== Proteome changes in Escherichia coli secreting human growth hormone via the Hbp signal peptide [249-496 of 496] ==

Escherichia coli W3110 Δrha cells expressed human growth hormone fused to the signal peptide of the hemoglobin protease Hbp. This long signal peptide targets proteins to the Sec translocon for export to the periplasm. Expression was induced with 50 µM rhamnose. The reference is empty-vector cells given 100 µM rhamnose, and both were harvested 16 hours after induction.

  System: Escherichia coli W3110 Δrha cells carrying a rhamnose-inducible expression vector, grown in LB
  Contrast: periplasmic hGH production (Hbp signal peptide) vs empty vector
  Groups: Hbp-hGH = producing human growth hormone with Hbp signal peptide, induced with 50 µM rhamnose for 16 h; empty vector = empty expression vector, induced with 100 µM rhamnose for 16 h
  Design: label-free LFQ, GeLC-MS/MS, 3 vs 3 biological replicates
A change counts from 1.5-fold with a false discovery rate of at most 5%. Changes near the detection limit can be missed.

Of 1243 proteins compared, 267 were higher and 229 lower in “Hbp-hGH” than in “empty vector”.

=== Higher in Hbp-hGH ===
secA (Protein translocase subunit SecA) [P10408]: 2.1x, 3/3 agree; ycbZ (Putative Lon protease homolog) [P75867]: 2.1x, 3/3 agree; rpsC (Small ribosomal subunit protein uS3) [P0A7V3]: 2.1x, 3/3 agree; pntA (NAD(P) transhydrogenase subunit alpha) [P07001]: 2.1x, 3/3 agree; lepA (Elongation factor 4) [P60785]: 2.1x, 3/3 agree; speB (Agmatinase) [P60651]: 2.1x, 3/3 agree; psd (Phosphatidylserine decarboxylase proenzyme) [P0A8K1]: 2.1x, 3/3 agree; pssA (CDP-diacylglycerol--serine O-phosphatidyltransferase PssA) [P23830]: 2.1x, 3/3 agree; rplA (Large ribosomal subunit protein uL1) [P0A7L0]: 2.1x, 3/3 agree; proQ (RNA chaperone ProQ) [P45577]: 2x, 3/3 agree; pldA (Phospholipase A1) [P0A921]: 2x, 3/3 agree; nagB (Glucosamine-6-phosphate deaminase) [P0A759]: 2x, 3/3 agree; rpsQ (Small ribosomal subunit protein uS17) [P0AG63]: 2x, 2/2 agree; fliL (Flagellar protein FliL) [P0ABX8]: 2x, 3/3 agree; fabI (Enoyl-[acyl-carrier-protein] reductase [NADH] FabI) [P0AEK4]: 2x, 3/3 agree; proV (Glycine betaine/proline betaine transport system ATP-binding protein ProV) [P14175]: 2x, 3/3 agree; wzzE (ECA polysaccharide chain length modulation protein) [P0AG00]: 2x, 3/3 agree; ycaO (Ribosomal protein S12 methylthiotransferase accessory factor YcaO) [P75838]: 2x, 3/3 agree; lpdA (Dihydrolipoyl dehydrogenase) [P0A9P0]: 2x, 3/3 agree; pepA (Cytosol aminopeptidase) [P68767]: 2x, 3/3 agree; trxB (Thioredoxin reductase) [P0A9P4]: 2x, 3/3 agree; pfkA (ATP-dependent 6-phosphofructokinase isozyme 1) [P0A796]: 1.9x, 3/3 agree; ppiD (Periplasmic chaperone PpiD) [P0ADY1]: 1.9x, 3/3 agree; ybhG (UPF0194 membrane protein YbhG) [P75777]: 1.9x, 3/3 agree; panB (3-methyl-2-oxobutanoate hydroxymethyltransferase) [P31057]: 1.9x, 3/3 agree; ybbO (Uncharacterized oxidoreductase YbbO) [P0AFP4]: 1.9x, 3/3 agree; ycgR (Flagellar brake protein YcgR) [P76010]: 1.9x, 3/3 agree.
rpsU (Small ribosomal subunit protein bS21) [P68679]: 1.9x, 2/2 agree; tyrS (Tyrosine--tRNA ligase) [P0AGJ9]: 1.9x, 3/3 agree; suhB (Nus factor SuhB) [P0ADG4]: 1.9x, 3/3 agree; rng (Ribonuclease G) [P0A9J0]: 1.9x, 3/3 agree; rsmI (Ribosomal RNA small subunit methyltransferase I) [P67087]: 1.9x, 3/3 agree; ykgG (Uncharacterized protein YkgG) [P77433]: 1.9x, 3/3 agree; hflC (Modulator of FtsH protease HflC) [P0ABC3]: 1.9x, 3/3 agree; sucB (Dihydrolipoyllysine-residue succinyltransferase component of 2-oxoglutarate dehydrogenase complex) [P0AFG6]: 1.8x, 3/3 agree; ygiM (Uncharacterized protein YgiM) [P0ADT8]: 1.8x, 3/3 agree; cysI (Sulfite reductase [NADPH] hemoprotein beta-component) [P17846]: 1.8x, 3/3 agree; nanK (N-acetylmannosamine kinase) [P45425]: 1.8x, 3/3 agree; guaB (Inosine-5'-monophosphate dehydrogenase) [P0ADG7]: 1.8x, 3/3 agree; galF (UTP--glucose-1-phosphate uridylyltransferase) [P0AAB6]: 1.8x, 3/3 agree; htpG (Chaperone protein HtpG) [P0A6Z3]: 1.8x, 3/3 agree; nlpA (Lipoprotein 28) [P04846]: 1.8x, 3/3 agree; sppA (Protease 4) [P08395]: 1.8x, 3/3 agree; fliM (Flagellar motor switch protein FliM) [P06974]: 1.8x, 3/3 agree; glmS (Glutamine--fructose-6-phosphate aminotransferase [isomerizing]) [P17169]: 1.8x, 3/3 agree; argP (HTH-type transcriptional regulator ArgP) [P0A8S1]: 1.8x, 3/3 agree; msbA (ATP-dependent lipid A-core flippase) [P60752]: 1.8x, 3/3 agree; ybhA (Pyridoxal phosphate phosphatase YbhA) [P21829]: 1.8x, 3/3 agree; fliH (Flagellar assembly protein FliH) [P31068]: 1.8x, 3/3 agree; lysS (Lysine--tRNA ligase) [P0A8N3]: 1.8x, 3/3 agree; betB (Betaine aldehyde dehydrogenase) [P17445]: 1.8x, 3/3 agree; plsX (Phosphate acyltransferase) [P27247]: 1.8x, 3/3 agree; pheS (Phenylalanine--tRNA ligase alpha subunit) [P08312]: 1.8x, 3/3 agree; parE (DNA topoisomerase 4 subunit B) [P20083]: 1.8x, 3/3 agree.
rodZ (Cytoskeleton protein RodZ) [P27434]: 1.7x, 3/3 agree; ompA (Outer membrane protein A) [P0A910]: 1.7x, 3/3 agree; fliG (Flagellar motor switch protein FliG) [P0ABZ1]: 1.7x, 3/3 agree; metE (5-methyltetrahydropteroyltriglutamate--homocysteine methyltransferase) [P25665]: 1.7x, 3/3 agree; gltA (Citrate synthase) [P0ABH7]: 1.7x, 3/3 agree; fadI (3-ketoacyl-CoA thiolase FadI) [P76503]: 1.7x, 3/3 agree; bamC (Outer membrane protein assembly factor BamC) [P0A903]: 1.7x, 3/3 agree; fliF (Flagellar M-ring protein) [P25798]: 1.7x, 3/3 agree; exuR (Exu regulon transcriptional regulator) [P0ACL2]: 1.7x, 3/3 agree; modC (Molybdenum import ATP-binding protein ModC) [P09833]: 1.7x, 3/3 agree; tap (Methyl-accepting chemotaxis protein IV) [P07018]: 1.7x, 3/3 agree; yaaA (DNA-binding and peroxide stress resistance protein YaaA) [P0A8I3]: 1.7x, 3/3 agree; aceF (Dihydrolipoyllysine-residue acetyltransferase component of pyruvate dehydrogenase complex) [P06959]: 1.7x, 3/3 agree; pykF (Pyruvate kinase I) [P0AD61]: 1.7x, 3/3 agree; tig (Trigger factor) [P0A850]: 1.7x, 3/3 agree; glf (UDP-galactopyranose mutase) [P37747]: 1.7x, 3/3 agree; rpsA (Small ribosomal subunit protein bS1) [P0AG67]: 1.7x, 3/3 agree; nuoC (NADH-quinone oxidoreductase subunit C/D) [P33599]: 1.7x, 3/3 agree; yfiF (Uncharacterized tRNA/rRNA methyltransferase YfiF) [P0AGJ5]: 1.7x, 3/3 agree; manX (PTS system mannose-specific EIIAB component) [P69797]: 1.6x, 3/3 agree; fadL (Long-chain fatty acid transport protein) [P10384]: 1.6x, 3/3 agree; hflK (Modulator of FtsH protease HflK) [P0ABC7]: 1.6x, 3/3 agree; tolC (Outer membrane protein TolC) [P02930]: 1.6x, 3/3 agree; purB (Adenylosuccinate lyase) [P0AB89]: 1.6x, 3/3 agree; yfbR (5'-deoxynucleotidase YfbR) [P76491]: 1.6x, 3/3 agree; galU (UTP--glucose-1-phosphate uridylyltransferase) [P0AEP3]: 1.6x, 3/3 agree; dnaA (Chromosomal replication initiator protein DnaA) [P03004]: 1.6x, 3/3 agree.
mlaA (Intermembrane phospholipid transport system lipoprotein MlaA) [P76506]: 1.6x, 3/3 agree; aceE (Pyruvate dehydrogenase E1 component) [P0AFG8]: 1.6x, 3/3 agree; glyQ (Glycine--tRNA ligase alpha subunit) [P00960]: 1.6x, 3/3 agree; potA (Spermidine/putrescine import ATP-binding protein PotA) [P69874]: 1.6x, 3/3 agree; rihA (Pyrimidine-specific ribonucleoside hydrolase RihA) [P41409]: 1.5x, 3/3 agree; lpxD (UDP-3-O-(3-hydroxymyristoyl)glucosamine N-acyltransferase) [P21645]: 1.5x, 3/3 agree; glmM (Phosphoglucosamine mutase) [P31120]: 1.5x, 3/3 agree; hldD (ADP-L-glycero-D-manno-heptose-6-epimerase) [P67910]: 1.5x, 3/3 agree; dapB (4-hydroxy-tetrahydrodipicolinate reductase) [P04036]: 1.5x, 3/3 agree; malK (Maltose/maltodextrin import ATP-binding protein MalK) [P68187]: 1.5x, 3/3 agree; mukE (Chromosome partition protein MukE) [P22524]: 1.5x, 3/3 agree; acrA (Multidrug efflux pump subunit AcrA) [P0AE06]: 1.5x, 3/3 agree.

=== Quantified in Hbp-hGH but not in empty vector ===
glxR (2-hydroxy-3-oxopropionate reductase) [P77161]: 3/3 replicates; putP (Sodium/proline symporter) [P07117]: 3/3 replicates; era (GTPase Era) [P06616]: 3/3 replicates; yagE (Putative 2-dehydro-3-deoxy-D-gluconate aldolase YagE) [P75682]: 3/3 replicates; uxuR (Uxu operon transcriptional regulator) [P39161]: 3/3 replicates; eptC (Phosphoethanolamine transferase EptC) [P0CB39]: 3/3 replicates; tsaB (tRNA threonylcarbamoyladenosine biosynthesis protein TsaB) [P76256]: 3/3 replicates; ydiY (Uncharacterized protein YdiY) [P76206]: 3/3 replicates; deoR (Deoxyribose operon repressor) [P0ACK5]: 3/3 replicates; gsiA (Glutathione import ATP-binding protein GsiA) [P75796]: 3/3 replicates; dapE (Succinyl-diaminopimelate desuccinylase) [P0AED7]: 3/3 replicates; galM (Aldose 1-epimerase) [P0A9C3]: 3/3 replicates; wecB (UDP-N-acetylglucosamine 2-epimerase) [P27828]: 3/3 replicates; ygjP (UTP pyrophosphatase) [P42597]: 3/3 replicates; fetA (Probable iron export ATP-binding protein FetA) [P77279]: 3/3 replicates; rpiR (HTH-type transcriptional regulator RpiR) [P0ACS7]: 3/3 replicates; copA (Copper-exporting P-type ATPase) [Q59385]: 3/3 replicates; pdxA (4-hydroxythreonine-4-phosphate dehydrogenase) [P19624]: 3/3 replicates; trkA (Trk system potassium uptake protein TrkA) [P0AGI8]: 3/3 replicates; wzxE (Lipid III flippase) [P0AAA7]: 3/3 replicates; rnd (Ribonuclease D) [P09155]: 3/3 replicates; nupC (Nucleoside permease NupC) [P0AFF2]: 3/3 replicates; rluD (Ribosomal large subunit pseudouridine synthase D) [P33643]: 3/3 replicates; purM (Phosphoribosylformylglycinamidine cyclo-ligase) [P08178]: 3/3 replicates; yfhH (Uncharacterized HTH-type transcriptional regulator YfhH) [P37767]: 3/3 replicates.
garK (Glycerate 2-kinase) [P23524]: 3/3 replicates; rna (Ribonuclease I) [P21338]: 3/3 replicates; waaQ (Lipopolysaccharide heptosyltransferase 3) [P25742]: 3/3 replicates; hemH (Ferrochelatase) [P23871]: 3/3 replicates; pqqU (Pyrroloquinoline quinone transporter) [P76115]: 3/3 replicates; gsk (Guanosine-inosine kinase) [P0AEW6]: 3/3 replicates; rsmB (Ribosomal RNA small subunit methyltransferase B) [P36929]: 3/3 replicates; proP (Proline/betaine transporter) [P0C0L7]: 3/3 replicates; cpxA (Sensor histidine kinase CpxA) [P0AE82]: 3/3 replicates; cdh (CDP-diacylglycerol pyrophosphatase) [P06282]: 3/3 replicates; dnaX (DNA polymerase III subunit tau) [P06710]: 3/3 replicates; napA (Periplasmic nitrate reductase) [P33937]: 3/3 replicates; lptF (Lipopolysaccharide export system permease protein LptF) [P0AF98]: 3/3 replicates; uidA (Beta-glucuronidase) [P05804]: 3/3 replicates; yhbW (Luciferase-like monooxygenase) [P0ADV5]: 3/3 replicates; pcnB (Poly(A) polymerase I) [P0ABF1]: 3/3 replicates; rbsA (Ribose import ATP-binding protein RbsA) [P04983]: 3/3 replicates; rimO (Ribosomal protein uS12 methylthiotransferase RimO) [P0AEI4]: 3/3 replicates; uvrC (UvrABC system protein C) [P0A8G0]: 3/3 replicates; rarA (Replication-associated recombination protein A) [P0AAZ4]: 3/3 replicates; yeiR (Zinc chaperone YeiR) [P33030]: 3/3 replicates; mdoB (Phosphoglycerol transferase I) [P39401]: 3/3 replicates; argG (Argininosuccinate synthase) [P0A6E4]: 3/3 replicates; murB (UDP-N-acetylenolpyruvoylglucosamine reductase) [P08373]: 3/3 replicates; hsdS (Type I restriction enzyme EcoKI specificity subunit) [P05719]: 3/3 replicates.

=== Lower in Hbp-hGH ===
yjcH (Inner membrane protein YjcH) [P0AF54]: 2.5x, 2/2 agree; coaA (Pantothenate kinase) [P0A6I3]: 2.5x, 3/3 agree; nadC (Nicotinate-nucleotide pyrophosphorylase [carboxylating]) [P30011]: 2.5x, 3/3 agree; dcp (Dipeptidyl carboxypeptidase) [P24171]: 2.5x, 3/3 agree; fbaB (Fructose-bisphosphate aldolase class 1) [P0A991]: 2.5x, 3/3 agree; cysP (Thiosulfate-binding protein) [P16700]: 2.5x, 3/3 agree; glcG (Protein GlcG) [P0AEQ1]: 2.5x, 2/2 agree; gabT (4-aminobutyrate aminotransferase GabT) [P22256]: 2.5x, 3/3 agree; aceA (Isocitrate lyase) [P0A9G6]: 2.4x, 3/3 agree; cdd (Cytidine deaminase) [P0ABF6]: 2.4x, 3/3 agree; aceK (Isocitrate dehydrogenase kinase/phosphatase) [P11071]: 2.4x, 3/3 agree; yeaG (Serine/threonine kinase YeaG) [P0ACY3]: 2.4x, 3/3 agree; groES (Co-chaperonin GroES) [P0A6F9]: 2.4x, 3/3 agree.
sspB (Stringent starvation protein B) [P0AFZ3]: 2.4x, 3/3 agree; gabD (Succinate-semialdehyde dehydrogenase [NADP(+)] GabD) [P25526]: 2.3x, 3/3 agree; ydgH (Protein YdgH) [P76177]: 2.3x, 3/3 agree; glcE (Glycolate oxidase subunit GlcE) [P52073]: 2.3x, 2/2 agree; mfd (Transcription-repair-coupling factor) [P30958]: 2.3x, 3/3 agree; glnE (Bifunctional glutamine synthetase adenylyltransferase/adenylyl-removing enzyme) [P30870]: 2.3x, 3/3 agree; ubiK (Ubiquinone biosynthesis accessory factor UbiK) [Q46868]: 2.3x, 2/2 agree; uxuA (Mannonate dehydratase) [P24215]: 2.3x, 3/3 agree; ddlA (D-alanine--D-alanine ligase A) [P0A6J8]: 2.3x, 3/3 agree; secG (Protein-export membrane protein SecG) [P0AG99]: 2.3x, 3/3 agree; tatA (Sec-independent protein translocase protein TatA) [P69428]: 2.3x, 2/2 agree; acnA (Aconitate hydratase A) [P25516]: 2.2x, 3/3 agree; yfcH (Epimerase family protein YfcH) [P77775]: 2.2x, 3/3 agree.
yfhM (Alpha-2-macroglobulin) [P76578]: 2.2x, 3/3 agree; yedD (Uncharacterized lipoprotein YedD) [P31063]: 2.2x, 3/3 agree; acuI (Probable acrylyl-CoA reductase AcuI) [P26646]: 2.2x, 3/3 agree; fucU (L-fucose mutarotase) [P0AEN8]: 2.2x, 2/2 agree; ydhF (Oxidoreductase YdhF) [P76187]: 2.2x, 3/3 agree; dnaG (DNA primase) [P0ABS5]: 2.1x, 3/3 agree; yeiE (Uncharacterized HTH-type transcriptional regulator YeiE) [P0ACR4]: 2.1x, 3/3 agree; rpsT (Small ribosomal subunit protein bS20) [P0A7U7]: 2.1x, 2/2 agree; cysS (Cysteine--tRNA ligase) [P21888]: 2.1x, 3/3 agree; kdgK (2-dehydro-3-deoxygluconokinase) [P37647]: 2.1x, 3/3 agree; fliA (RNA polymerase sigma factor FliA) [P0AEM6]: 2x, 3/3 agree; fumC (Fumarate hydratase class II) [P05042]: 2x, 3/3 agree; nagC (DNA-binding transcriptional dual regulator NagC) [P0AF20]: 2x, 3/3 agree.
fabB (3-oxoacyl-[acyl-carrier-protein] synthase 1) [P0A953]: 1.9x, 3/3 agree; patZ (Peptidyl-lysine N-acetyltransferase PatZ) [P76594]: 1.9x, 3/3 agree; mdoD (Glucans biosynthesis protein D) [P40120]: 1.9x, 3/3 agree; asmA (Protein AsmA) [P28249]: 1.9x, 3/3 agree; ubiE (Ubiquinone/menaquinone biosynthesis C-methyltransferase UbiE) [P0A887]: 1.9x, 3/3 agree; ygiC (Putative acid--amine ligase YgiC) [P0ADT5]: 1.8x, 3/3 agree; rpmC (Large ribosomal subunit protein uL29) [P0A7M6]: 1.8x, 2/2 agree; uxaA (Altronate dehydratase) [P42604]: 1.8x, 3/3 agree; ribF (Bifunctional riboflavin kinase/FMN adenylyltransferase) [P0AG40]: 1.8x, 3/3 agree; iscS (Cysteine desulfurase IscS) [P0A6B7]: 1.8x, 3/3 agree; sseA (3-mercaptopyruvate sulfurtransferase) [P31142]: 1.8x, 3/3 agree; pflB (Formate acetyltransferase 1) [P09373]: 1.7x, 3/3 agree; fdhE (Protein FdhE) [P13024]: 1.7x, 3/3 agree.
glcD (Glycolate oxidase subunit GlcD) [P0AEP9]: 1.7x, 3/3 agree; amiC (N-acetylmuramoyl-L-alanine amidase AmiC) [P63883]: 1.7x, 3/3 agree; aspA (Aspartate ammonia-lyase) [P0AC38]: 1.7x, 3/3 agree; glgC (Glucose-1-phosphate adenylyltransferase) [P0A6V1]: 1.7x, 3/3 agree; ygjR (Uncharacterized oxidoreductase YgjR) [P42599]: 1.7x, 3/3 agree; ybjP (Uncharacterized lipoprotein YbjP) [P75818]: 1.7x, 3/3 agree; hemD (Uroporphyrinogen-III synthase) [P09126]: 1.7x, 3/3 agree; fmt (Methionyl-tRNA formyltransferase) [P23882]: 1.7x, 3/3 agree; yfeX (Dye-decolorizing peroxidase YfeX) [P76536]: 1.6x, 3/3 agree; mlaC (Intermembrane phospholipid transport system binding protein MlaC) [P0ADV7]: 1.6x, 3/3 agree; ilvD (Dihydroxy-acid dehydratase) [P05791]: 1.6x, 3/3 agree; prfC (Peptide chain release factor RF3) [P0A7I4]: 1.6x, 3/3 agree; aldA (Lactaldehyde dehydrogenase) [P25553]: 1.6x, 3/3 agree.
ydhQ (Protein YdhQ) [P77552]: 1.6x, 3/3 agree; aphA (Class B acid phosphatase) [P0AE22]: 1.6x, 3/3 agree; hybC (Hydrogenase-2 large chain) [P0ACE0]: 1.6x, 3/3 agree; yhhX (Uncharacterized oxidoreductase YhhX) [P46853]: 1.6x, 3/3 agree; acnB (Aconitate hydratase B) [P36683]: 1.5x, 3/3 agree; glaH (Glutarate 2-hydroxylase) [P76621]: 1.5x, 3/3 agree; katG (Catalase-peroxidase) [P13029]: 1.5x, 3/3 agree; tyrR (HTH-type transcriptional regulatory protein TyrR) [P07604]: 1.5x, 3/3 agree; fkpB (FKBP-type 16 kDa peptidyl-prolyl cis-trans isomerase) [P0AEM0]: 1.5x, 3/3 agree; dxs (1-deoxy-D-xylulose-5-phosphate synthase) [P77488]: 1.5x, 3/3 agree; pepN (Aminopeptidase N) [P04825]: 1.5x, 3/3 agree.

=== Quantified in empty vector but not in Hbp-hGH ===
eptB (Kdo(2)-lipid A phosphoethanolamine 7''-transferase) [P37661]: 3/3 replicates; emtA (Endo-type membrane-bound lytic murein transglycosylase A) [P0C960]: 3/3 replicates; ygiB (UPF0441 protein YgiB) [P0ADT2]: 3/3 replicates; mutL (DNA mismatch repair protein MutL) [P23367]: 3/3 replicates; flgM (Negative regulator of flagellin synthesis) [P0AEM4]: 3/3 replicates; ychN (Protein YchN) [P0AB52]: 3/3 replicates; ilvN (Acetolactate synthase isozyme 1 small subunit) [P0ADF8]: 3/3 replicates; baeR (Transcriptional regulatory protein BaeR) [P69228]: 3/3 replicates; miaA (tRNA dimethylallyltransferase) [P16384]: 3/3 replicates; zntR (HTH-type transcriptional regulator ZntR) [P0ACS5]: 3/3 replicates; ypeA (Acetyltransferase YpeA) [P76539]: 3/3 replicates; ycjG (L-Ala-D/L-Glu epimerase) [P51981]: 3/3 replicates; dusA (tRNA-dihydrouridine(20/20a) synthase) [P32695]: 3/3 replicates; sapA (Probable ABC transporter periplasmic-binding protein SapA) [Q47622]: 3/3 replicates; uhpA (Transcriptional regulatory protein UhpA) [P0AGA6]: 3/3 replicates; dmlA (D-malate dehydrogenase [decarboxylating]) [P76251]: 3/3 replicates; poxB (Pyruvate dehydrogenase [ubiquinone]) [P07003]: 3/3 replicates; waaG (Lipopolysaccharide glucosyltransferase WaaG) [P25740]: 3/3 replicates; lsrK (Autoinducer-2 kinase) [P77432]: 3/3 replicates; xdhA (Putative xanthine dehydrogenase molybdenum-binding subunit XdhA) [Q46799]: 3/3 replicates; psuG (Pseudouridine-5'-phosphate glycosidase) [P33025]: 3/3 replicates; msrB (Peptide methionine sulfoxide reductase MsrB) [P0A746]: 3/3 replicates; yqgE (UPF0301 protein YqgE) [P0A8W5]: 3/3 replicates; rpmF (Large ribosomal subunit protein bL32) [P0A7N4]: 3/3 replicates; dxr (1-deoxy-D-xylulose 5-phosphate reductoisomerase) [P45568]: 3/3 replicates; folC (Dihydrofolate synthase/folylpolyglutamate synthase) [P08192]: 3/3 replicates; yfhG (Uncharacterized protein YfhG) [P0AD44]: 3/3 replicates.
lptG (Lipopolysaccharide export system permease protein LptG) [P0ADC6]: 3/3 replicates; tamA (Translocation and assembly module subunit TamA) [P0ADE4]: 3/3 replicates.